fadD – Long-chain-fatty-acid--CoA ligase, Escherichia coli

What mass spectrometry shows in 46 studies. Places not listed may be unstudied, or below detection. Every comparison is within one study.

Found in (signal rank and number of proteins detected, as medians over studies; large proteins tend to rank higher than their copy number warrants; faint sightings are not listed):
- bdelloplasts (Escherichia coli with Bdellovibrio bacteriovorus)	rank 440 of 670 (1 study)
- adhered cells	rank 560 of 1000 (1 study)
- biofilm	rank 820 of 2100 (2 studies, 620 to 1000)
- cultured cells (Escherichia coli with Escherichia virus T7)	rank 990 of 2700 (1 study)
- cultured cells	rank 990 of 1900 (30 studies, middle half 830 to 1300)
- cultured cells (Escherichia coli with Piromyces finnis)	rank 910 of 1600 (1 study)
- cultured cells (Escherichia coli with Escherichia phage hildybeyeler)	rank 1500 of 2400 (1 study)

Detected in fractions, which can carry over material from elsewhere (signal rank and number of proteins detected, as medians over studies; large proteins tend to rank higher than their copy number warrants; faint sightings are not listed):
- cultured cells, membranes	rank 340 of 1300 (1 study)
- cultured cells, soluble high molecular weight fraction	rank 550 of 1800 (1 study)

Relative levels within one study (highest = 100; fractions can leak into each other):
- fractions of cultured cells: membrane vesicles, gradient fraction 4 100, membrane vesicles, gradient fraction 3 86, membrane vesicles, gradient fraction 5 86, membrane vesicles, gradient fraction 2 81, down to membrane vesicles 44

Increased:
- Escherichia coli K-12 cells; editing-deficient IleRS vs wild-type IleRS, both with clpB deletion and valine added: 2× (n=4)
- Escherichia coli K-12 cells; editing-deficient IleRS vs wild-type IleRS, both with clpB deletion and norvaline added: 1.6× (n=4)
- Escherichia coli K-12 cells; valine added vs no addition, editing-deficient IleRS with clpB deletion: 2× (n=4)
- Escherichia coli K-12 cells; norvaline added vs no addition, editing-deficient IleRS with clpB deletion: 1.6× (n=4)
- Escherichia coli K-12 cells; valine added vs no addition, editing-deficient IleRS: 1.7× (n=4)
- Escherichia coli MG1655 cultures grown to mid-log phase; rpoB H526Y mutant vs wild type: 2.1× (n=3)
- Escherichia coli K-12 MG1655 cells grown in Gutnick minimal medium and nitrogen-starved for 24 h; hfq deletion vs wild type: 3.4× (n=3)
- engineered formatotrophic Escherichia coli K4 strains; K4M* strain vs K4e parental strain: 2.6× (n=3)
- engineered formatotrophic Escherichia coli K4 strains; evolved K4Me1 vs K4e parental strain: 2.6× (n=3)
- engineered formatotrophic Escherichia coli K4 strains; evolved K4Me2 vs K4e parental strain: 3.7× (n=3)
- Escherichia coli BLR(DE3) cells grown in Luria Bertani broth; stationary phase (22 h) vs exponential phase (3 h): 3.3× (n=5)
- Escherichia coli BW25113 cells grown in Mueller Hinton broth, stationary phase; tolC ybjP double deletion vs wild type, stationary phase: 1.7× (n=3)

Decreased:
- Escherichia coli cells; pta mutant vs wild type: quantified only in wild type (n=3)
- Escherichia coli K-12 cells growing in LB; 90 min outgrowth vs stationary phase (0 min): 43× (n=2)
- Escherichia coli ATCC 25922 grown to early stationary phase in Mueller-Hinton broth; nitroxoline-resistant mutant M1 vs wild type: 1.7× (n=4)
- Escherichia coli ATCC 25922 grown to early stationary phase in Mueller-Hinton broth; nitroxoline-resistant mutant M10 vs wild type: 1.7× (n=4)

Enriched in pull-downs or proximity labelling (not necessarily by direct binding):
- photoaffinity probe streptavidin pull-downs from Escherichia coli K-12 lysate; phosphohistidine analog probe pull-down vs methyl control probe pull-down: quantified only in pHis analog probe (n=3)
- soluble lysate of Escherichia coli on Ni-NTA columns; Resc4 pull-down vs column without bait: quantified only in Resc4 bait (n=2)